**ABHD10 (Palmitoyl-protein thioesterase ABHD10, mitochondrial), Homo sapiens [Q9NUJ1] (entries 1 to 248 of 993)**

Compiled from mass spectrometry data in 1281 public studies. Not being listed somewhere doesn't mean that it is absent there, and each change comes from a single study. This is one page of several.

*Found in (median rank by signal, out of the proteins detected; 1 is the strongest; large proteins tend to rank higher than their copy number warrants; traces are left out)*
germinal vesicle oocytes [#140 of 6000 (1 study)]
2-cell embryo [#140 of 6100 (1 study)]
blastocyst [#250 of 5800 (1 study)]
mobilized peripheral blood CD34+ cells [#370 of 8300 (1 study)]
oocytes [#200 of 1900 (1 study)]
leukemic stem/progenitor cells [#460 of 7800 (1 study)]
HCT116 cells [#470 of 5300 (33 studies, middle half 330 to 560)]
occipital artery [#430 of 4200 (1 study)]
cerebellar cortex [#270 of 1500 (1 study)]
temporal artery [#470 of 4200 (1 study)]
memory T cells [#560 of 5500 (1 study)]
LS180 cells [#790 of 11000 (1 study)]
substantia nigra [#450 of 3200 (4 studies, 390 to 840)]
sperm [#400 of 2600 (9 studies, middle half 270 to 610)]
kidney tubulointerstitium [#670 of 6800 (1 study)]
AML blasts [#620 of 5800 (2 studies, 340 to 890)]
naive T cells [#620 of 5400 (1 study)]
lymphoma cell lines [#820 of 9100 (1 study)]
chronic lymphocytic leukemia cells [#530 of 3800 (3 studies, 500 to 740)]
acute myeloid leukemia cells [#570 of 4300 (1 study)]
left atrium [#640 of 5300 (1 study)]
left ventricle [#630 of 5000 (5 studies, 400 to 690)]
LNCaP AI cells [#740 of 6700 (1 study)]
intestinal epithelial cell monolayers [#670 of 5500 (1 study)]
cerebellum [#560 of 3700 (5 studies, 430 to 910)]
peripheral blood AML blasts [#680 of 5500 (1 study)]
retinal pigment epithelium [#780 of 7100 (1 study)]
kidney cortex [#630 of 4600 (2 studies, 400 to 860)]
premotor cortex [#560 of 3700 (1 study)]
Panc 10.05 cells [#690 of 5500 (1 study)]
kidney [#510 of 3000 (9 studies, middle half 390 to 670)]
glioblastoma primary cells [#530 of 3200 (1 study)]
retina [#610 of 4100 (2 studies, 570 to 660)]
dentate gyrus [#670 of 4900 (1 study)]
hippocampal graft (Homo sapiens with Mus musculus) [#850 of 7600 (1 study)]
dorsolateral prefrontal cortex [#520 of 2800 (1 study)]
peripheral blood leukemia cells [#750 of 5600 (3 studies, 710 to 910)]
peripheral blood leukocytes [#640 of 4100 (1 study)]
prostate cancer cells [#860 of 7100 (3 studies, 480 to 970)]
frontal cortex [#600 of 3500 (6 studies, 510 to 870)]
LNCaP cells [#730 of 5000 (8 studies, middle half 500 to 840)]
CD4+CCR6+ T cells [#730 of 5000 (1 study)]
right atrium [#750 of 5200 (2 studies, 540 to 960)]
medulloblastoma [#910 of 7700 (2 studies, 900 to 920)]
medulloblastoma tumor [#950 of 8300 (1 study)]
patient-derived glioblastoma cells [#670 of 4100 (1 study)]
enteroids [#840 of 6300 (1 study)]
heart left ventricle [#590 of 3100 (5 studies, 360 to 930)]
proximal tubular epithelial cells [#850 of 6400 (1 study)]
primary hepatocytes [#750 of 4900 (3 studies, 470 to 1100)]
mature monocyte-derived dendritic cells [#660 of 3800 (1 study)]
astrocytes [#800 of 5600 (1 study)]
1411H cells [#500 of 2100 (1 study)]
neural stem cells [#1000 of 8400 (2 studies, 890 to 1100)]
iPSC-derived midbrain dopaminergic neurons [#910 of 6800 (2 studies, 790 to 1000)]
colon cancer cells [#860 of 6100 (1 study)]
interventricular septum [#820 of 5400 (1 study)]
testis [#690 of 3900 (2 studies, 530 to 860)]
differentiated neural progenitor cells [#860 of 5900 (1 study)]
adrenal gland [#890 of 6300 (3 studies, 530 to 2100)]
LGG275 astrocytoma cells [#820 of 5300 (1 study)]
451Lu cells [#730 of 4000 (1 study)]
iris [#610 of 2800 (1 study)]
right atrial appendage [#730 of 3900 (1 study)]
WaGa cells (Homo sapiens with Merkel cell polyomavirus) [#760 of 4200 (1 study)]
MKL-1 cells (Homo sapiens with Merkel cell polyomavirus) [#730 of 3900 (1 study)]
paraganglioma [#690 of 3500 (1 study)]
SU.86.86 cells [#1100 of 7900 (1 study)]
COR-L24 cells [#1100 of 8500 (1 study)]
brain [#840 of 4900 (4 studies, 230 to 1100)]
right ventricle myocardium [#620 of 2600 (1 study)]
Huh7 cells (Homo sapiens with Severe acute respiratory syndrome coronavirus 2) [#1100 of 7600 (1 study)]
H441 cells [#1100 of 7600 (3 studies, 930 to 1600)]
KYSE-270 cells [#1100 of 8300 (1 study)]
semen [#520 of 1800 (1 study)]
LS1034 cells [#1100 of 7900 (1 study)]
BT-20 cells [#960 of 6000 (2 studies, 880 to 1000)]
pluripotent stem cell-derived neurons [#790 of 4100 (1 study)]
SaOS-2 cells [#920 of 5400 (2 studies, 780 to 1000)]
CD34+ hematopoietic stem/progenitor cells [#1100 of 7000 (1 study)]
endometrium [#790 of 4000 (1 study)]
skin mast cells [#680 of 2900 (1 study)]
head and neck squamous cell carcinoma tumor [#1200 of 9200 (1 study)]
cerebral cortex [#940 of 5500 (5 studies, 450 to 2500)]
craniopharyngioma [#760 of 3600 (1 study)]
monocyte-derived mature dendritic cells [#800 of 3900 (1 study)]
SNU-C5 cells (Homo sapiens with Escherichia coli) [#1200 of 9100 (1 study)]
PeTa cells [#780 of 3700 (1 study)]
microglia [#1100 of 7200 (1 study)]
adipose tissue mast cells [#700 of 3000 (1 study)]
MFM223 and MDA-MB-231 cells [#1100 of 6900 (1 study)]
induced hepatocytes [#990 of 5900 (1 study)]
HepaRG cells [#620 of 2200 (3 studies, 580 to 820)]
iPSC-derived endothelial cells [#1100 of 6700 (1 study)]
KM12C cells [#1100 of 6800 (1 study)]
astrocytes (Homo sapiens with Human immunodeficiency virus 1 with Severe acute respiratory syndrome coronavirus 2) [#990 of 5600 (1 study)]
parietal cortex [#810 of 3700 (1 study)]
PEO1 cells [#1100 of 6300 (1 study)]
SCaBER cells [#980 of 5400 (1 study)]
PC-3 cells [#1000 of 5800 (10 studies, middle half 710 to 1300)]
medulla oblongata [#720 of 2900 (1 study)]
OV231 cells [#1100 of 7200 (1 study)]
jejunal enteroids [#1100 of 6700 (1 study)]
prostate cancer organoids [#1100 of 7100 (1 study)]
nasal mucosa [#860 of 4000 (1 study)]
RD cells [#1200 of 7700 (2 studies, 1000 to 1300)]
naive B cells [#780 of 3300 (2 studies, 700 to 860)]
monocyte-derived mature dendritic cells (Homo sapiens with Human alphaherpesvirus 1) [#850 of 3900 (1 study)]
mature monocyte-derived dendritic cells (Homo sapiens with human herpesvirus 1) [#840 of 3800 (1 study)]
SNU-C5 cells [#1200 of 8000 (1 study)]
mature monocyte-derived dendritic cells (Homo sapiens with human herpesvirus 2) [#850 of 3800 (1 study)]
prostate tumor orthograft (Homo sapiens with Mus musculus) [#750 of 3000 (1 study)]
left ventricle myocardium [#730 of 2700 (2 studies, 670 to 790)]
VM-Cub-1 cells [#680 of 2400 (1 study)]
monocyte-derived mature dendritic cells (Homo sapiens with Human alphaherpesvirus 2) [#870 of 3900 (1 study)]
SW1463 cells [#1300 of 8600 (1 study)]
astrocytes (Homo sapiens with Severe acute respiratory syndrome coronavirus 2) [#1000 of 5600 (1 study)]
PSN1 cells [#1300 of 8900 (1 study)]
meningioma [#650 of 2100 (1 study)]
pancreatic β-like cell spheroids [#680 of 2400 (1 study)]
HCC1937 cells [#900 of 4100 (1 study)]
type 1 skeletal muscle fibers [#620 of 1900 (1 study)]
type 2 skeletal muscle fibers [#620 of 1900 (1 study)]
cultured cancer cells [#1300 of 8300 (1 study)]
lung microvascular endothelial cells [#980 of 4600 (1 study)]
293T cells [#1100 of 5400 (2 studies, 810 to 1300)]
pancreas [#970 of 4500 (5 studies, 440 to 1200)]
iPSC-derived astrocytes [#1200 of 6800 (4 studies, 890 to 2700)]
CD34+ bone marrow cells [#920 of 4100 (1 study)]
T-ALL cells [#1000 of 4800 (2 studies, 820 to 1200)]
SK-N-BE(2)-C cells [#990 of 4700 (1 study)]
Huh7 cells (Homo sapiens with MERS coronavirus) [#1200 of 6900 (1 study)]
induced neurons [#1100 of 5900 (5 studies, 680 to 3800)]
RH36 cells [#950 of 4300 (1 study)]
stem cell-derived cardiomyocyte aggregates [#920 of 4000 (1 study)]
hippocampus [#940 of 4100 (4 studies, 600 to 1200)]
intestinal organoid monolayers (Homo sapiens with microbial community) [#1200 of 6300 (1 study)]
brainstem [#940 of 4000 (1 study)]
HBLAK cells [#730 of 2400 (1 study)]
LS174T cells [#1000 of 4700 (2 studies, 960 to 1100)]
JeKo-1 cells [#1100 of 5500 (1 study)]
OVCAR-3 cells [#1300 of 7300 (3 studies, 650 to 1600)]
KM12SM cells [#1200 of 6700 (1 study)]
SK-MEL-28 cells [#1300 of 7000 (2 studies, 1100 to 1400)]
AML cells [#1100 of 5800 (4 studies, 360 to 1500)]
differentiated neurons [#850 of 3200 (1 study)]
iPSC-derived cortical neurons [#1100 of 5500 (2 studies, 850 to 1400)]
amygdala [#630 of 1700 (1 study)]
NALM-6 cells [#1400 of 8100 (1 study)]
jejunal enterocytes [#1200 of 6200 (1 study)]
cervical squamous cell carcinoma cells [#1200 of 6300 (1 study)]
meninges [#750 of 2400 (1 study)]
iPSC-derived dopaminergic neurons [#1400 of 8800 (1 study)]
cortical neurons [#710 of 2200 (1 study)]
peripheral blood mononuclear cells [#1200 of 5900 (5 studies, 440 to 1700)]
293T cells (Homo sapiens with Severe acute respiratory syndrome coronavirus 2) [#1300 of 7600 (1 study)]
hepatocytes [#920 of 3500 (7 studies, 720 to 1000)]
temporal lobe [#950 of 3800 (1 study)]
induced regulatory T cells [#920 of 3500 (1 study)]
valve interstitial cells [#1400 of 7600 (1 study)]
Purkinje cells [#910 of 3400 (1 study)]
skin tumor [#1300 of 6500 (1 study)]
diffuse intrinsic pontine glioma cells [#810 of 2600 (1 study)]
NCI-H660 cells [#1500 of 9500 (1 study)]
prostate tumor xenograft [#620 of 1500 (1 study)]
MIA PaCa-2 cells [#1200 of 5200 (12 studies, middle half 1100 to 1400)]
iPSC-derived cardiac cells [#1300 of 6800 (1 study)]
ovarian tumor [#1400 of 7300 (3 studies, 1400 to 2200)]
placenta barrier model [#1400 of 7000 (1 study)]
TT cells [#1500 of 8100 (1 study)]
BT40 cells [#1100 of 4600 (1 study)]
myocardium [#870 of 2800 (1 study)]
liver [#1100 of 4700 (21 studies, middle half 860 to 1300)]
bone marrow leukemic blasts [#760 of 2200 (1 study)]
A549 cells (Homo sapiens with Human adenovirus C serotype 5) [#1200 of 5600 (1 study)]
heart [#860 of 2800 (5 studies, 480 to 1600)]
HPB-ALL cells [#940 of 3200 (1 study)]
sensorimotor cortex [#940 of 3200 (1 study)]
VCaP cells [#1300 of 6300 (2 studies, 1100 to 1600)]
iPSC-derived neuronal cells [#1400 of 7600 (1 study)]
SET-2 cells [#1300 of 5900 (1 study)]
EA.hy926 cells [#1500 of 7900 (2 studies, 1400 to 1500)]
lentoid bodies [#1600 of 8700 (1 study)]
cardiac organoids [#1200 of 5200 (2 studies, 890 to 1500)]
amniotic fluid cells [#870 of 2700 (1 study)]
neural progenitor cells [#1400 of 6500 (4 studies, 660 to 2500)]
entorhinal cortex [#1200 of 4800 (1 study)]
exocrine pancreas [#1300 of 5800 (2 studies, 670 to 1900)]
SW48 cells [#980 of 3400 (1 study)]
22Rv1 cells [#1200 of 5100 (8 studies, middle half 960 to 1600)]
HEK293T cells [#1200 of 5300 (45 studies, middle half 980 to 2100)]
ME-1 cells [#1300 of 5800 (1 study)]
hepatocyte spheroids [#960 of 3200 (3 studies, 950 to 1200)]
Huh7 cells [#1400 of 7200 (11 studies, middle half 1100 to 1900)]
A375 cells [#1300 of 5800 (15 studies, middle half 1000 to 1600)]
B-ALL cells [#730 of 1800 (1 study)]
HPAF-II cells [#1000 of 3400 (2 studies, 610 to 1400)]
iPSC-derived neurons [#1400 of 6800 (6 studies, 690 to 3000)]
occipital cortex [#1100 of 3800 (1 study)]
gingival fibroblasts (Homo sapiens with Human alphaherpesvirus 1) [#1200 of 5200 (1 study)]
Expi293F cells [#1000 of 3400 (1 study)]
SW1990 cells [#1500 of 7000 (1 study)]
MOLT-16 cells [#1000 of 3400 (1 study)]
GP2d cells [#1400 of 6200 (1 study)]
SIG-M5 cells [#1300 of 5800 (1 study)]
mammary xenograft tumor (Homo sapiens with Mus musculus) [#1600 of 8100 (1 study)]
QBI-293 cells [#1500 of 7000 (1 study)]
HT-29 cells [#1500 of 7100 (6 studies, 610 to 4200)]
LOUCY cells [#1100 of 3600 (1 study)]
prefrontal cortex [#710 of 1600 (3 studies, 560 to 790)]
RD cells (Homo sapiens with Enterovirus A71) [#900 of 2600 (1 study)]
brown adipocytes [#980 of 3100 (1 study)]
HT-1080 cells [#1300 of 5000 (5 studies, 1100 to 2000)]
iPSC-derived retinal pigment epithelium [#1500 of 7600 (1 study)]
visceral adipose tissue [#710 of 1600 (1 study)]
conventional CD4+ T cells [#970 of 3000 (1 study)]
neural retina [#510 of 810 (1 study)]
temporal cortex [#1200 of 4800 (2 studies, 1200 to 1300)]
A431 cells [#1400 of 6200 (4 studies, 1200 to 2100)]
anterior lens capsule [#1300 of 5500 (1 study)]
U1 cells (Homo sapiens with Human immunodeficiency virus 1) [#1500 of 6400 (1 study)]
glioblastoma stem cells [#980 of 2900 (2 studies, 950 to 1000)]
A549-hACE2 cells [#1500 of 6700 (1 study)]
macrophages [#1100 of 3900 (1 study)]
NCI-H23 cells [#1400 of 6100 (2 studies, 1200 to 1600)]
neurons [#1400 of 5800 (1 study)]
pancreatic tumor [#1600 of 7600 (3 studies, 1300 to 2200)]
cortical organoids [#1300 of 4900 (4 studies, 1100 to 1800)]
middle temporal gyrus [#1000 of 3200 (1 study)]
Huh7 cells (Homo sapiens with SARS coronavirus) [#1500 of 6500 (1 study)]
CA1 region of hippocampus [#1300 of 5300 (1 study)]
telencephalic organoids [#1400 of 5900 (1 study)]
MDA-MB-415 cells [#1200 of 4000 (1 study)]
RKO cells [#1400 of 5600 (8 studies, middle half 1200 to 1900)]
ovary [#1100 of 3600 (2 studies, 930 to 1300)]
HepAD38 cells [#1200 of 4400 (1 study)]
Kasumi-1 cells [#1200 of 4500 (3 studies, 1000 to 1500)]
KG-1 cells [#1400 of 6000 (1 study)]
pancreatic ductal adenocarcinoma xenograft (Homo sapiens with Mus musculus) [#980 of 2800 (1 study)]
bone marrow [#1200 of 3800 (2 studies, 1100 to 1200)]
iPSC-derived neural cells [#1700 of 8300 (1 study)]
DKFZ-BT66 cells [#1400 of 5700 (1 study)]
umbilical vein endothelial cells [#1400 of 5600 (4 studies, 960 to 2700)]
synovial membrane [#1600 of 7000 (1 study)]
A431/CCKBR cells [#1100 of 3500 (1 study)]
BE(2)-C cells [#1400 of 5400 (2 studies, 1200 to 1600)]
OMM2.3 cells [#1100 of 3300 (1 study)]
LPS141 cells [#1500 of 6600 (1 study)]